**Oas1a – 2'-5'-oligoadenylate synthase 1A in Rattus norvegicus**

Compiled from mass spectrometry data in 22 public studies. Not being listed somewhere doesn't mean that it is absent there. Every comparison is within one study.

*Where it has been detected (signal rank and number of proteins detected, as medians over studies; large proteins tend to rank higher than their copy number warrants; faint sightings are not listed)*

* ovary | no. 1100 of 2400 (1 study)
* biotube graft | no. 900 of 1600 (1 study)
* liver | no. 1600 of 3300 (4 studies, 1300 to 2000)
* atrial cardiomyocytes | no. 2200 of 4400 (1 study)
* heart | no. 3100 of 6700 (1 study)
* prostate | no. 2400 of 3900 (1 study)
* glomerulus | no. 3200 of 6200 (1 study)
* NR8383 cells | no. 3200 of 6000 (1 study)
* R28 cells | no. 2700 of 4200 (1 study)
* cardiomyocytes | no. 3300 of 5500 (1 study)
* cultured neuronal cells | no. 3700 of 6300 (1 study)
* neurointermediate lobe of pituitary | no. 5400 of 7800 (1 study)

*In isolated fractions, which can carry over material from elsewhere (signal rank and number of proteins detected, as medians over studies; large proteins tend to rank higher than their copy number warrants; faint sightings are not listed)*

* liver, microsomes | no. 970 of 5400 (1 study)

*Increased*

* NHE6 knockout vs wild type [hippocampus of 8.5-month-old male rats]: 1.5-fold (n=7)
* Tbx18 transduction vs GFP transduction [neonatal rat ventricular myocytes in culture]: 5.6-fold (n=5)
* ATG5 knockout vs wild type [rat PC12 cells (total cell lysate)]: quantified only in ATG5 KO (n=3)

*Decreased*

* spontaneously hypertensive vs normotensive Wistar Kyoto rats at 30 weeks [cerebral arteries of spontaneously hypertensive rats vs cerebral arteries of Wistar Kyoto rats]: 1.8-fold (n=4)
* bile acid diet (1% w/w, 10 days) vs control diet [colonic epithelial cells isolated from male Wistar Munich rats]: 1.5-fold (n=5)
* low-dose disulfiram vs control diet [liver of adult male Sprague-Dawley rats fed a standard diet]: 1.7-fold (n=8)
* ZSF1 obese HFpEF vs WKY control [liver of rats]: 2.3-fold (n=5)

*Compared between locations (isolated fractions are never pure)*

* tubules vs glomeruli, after ex vivo perifusion [Rattus norvegicus]: 5.2-fold lower (n=3)
* testis vs liver, both fresh frozen [Rattus norvegicus]: quantified only in liver frozen (n=4)